## SPBC1604.03c – Uncharacterized protein C1604.03c in Schizosaccharomyces pombe

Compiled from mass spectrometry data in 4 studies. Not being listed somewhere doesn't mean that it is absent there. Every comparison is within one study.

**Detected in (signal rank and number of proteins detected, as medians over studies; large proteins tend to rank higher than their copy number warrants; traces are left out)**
cultured cells | no. 1400 of 3000 (2 studies, 1000 to 1700)

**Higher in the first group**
phosphate-free medium for 8 h vs before starvation — Schizosaccharomyces pombe whole-cell lysates — 1.6-fold
phosphate-free medium for 12 h vs before starvation — Schizosaccharomyces pombe whole-cell lysates — 1.9-fold
phosphate-free medium for 24 h vs before starvation — Schizosaccharomyces pombe whole-cell lysates — 2.2-fold
phosphate starvation for 12 h vs phosphate-replete medium — culture medium of Schizosaccharomyces pombe cells grown in defined synthetic medium for 12 h — 1.8-fold (n=3)